LYAR, LIM zinc-binding domain-containing protein, Gallus gallus

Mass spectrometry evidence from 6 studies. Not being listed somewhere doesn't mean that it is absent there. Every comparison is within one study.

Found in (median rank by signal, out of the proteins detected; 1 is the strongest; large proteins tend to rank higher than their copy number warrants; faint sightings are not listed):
- chondrogenic micromass culture | rank 970 of 5900 (1 study)
- bursa of Fabricius (Gallus gallus with Reticuloendotheliosis virus) | rank 1100 of 5600 (1 study)
- DT40 cells | rank 1200 of 5100 (2 studies, 840 to 1500)
- midbrain | rank 1700 of 5800 (1 study)

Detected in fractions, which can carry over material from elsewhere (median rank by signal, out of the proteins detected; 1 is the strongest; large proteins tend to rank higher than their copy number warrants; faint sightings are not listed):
- DT40 cells, chromatin | rank 480 of 4200 (1 study)

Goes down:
- chondrogenic micromass cultures from chicken embryonic limb bud chondroprogenitor cells; day 15 vs day 1 of chondrogenic culture: 1.6-fold (n=3)
- chondrogenic micromass cultures from chicken embryonic limb bud chondroprogenitor cells; day 6 vs day 1 of chondrogenic culture: 2.1-fold (n=3)

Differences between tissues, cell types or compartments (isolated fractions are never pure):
- Gallus gallus embryo cells; migrasomes (collagen) vs cell body: 2.1-fold lower (n=3)
- Gallus gallus embryo cells; migrasomes (trypsin) vs cell body: 2-fold lower (n=2)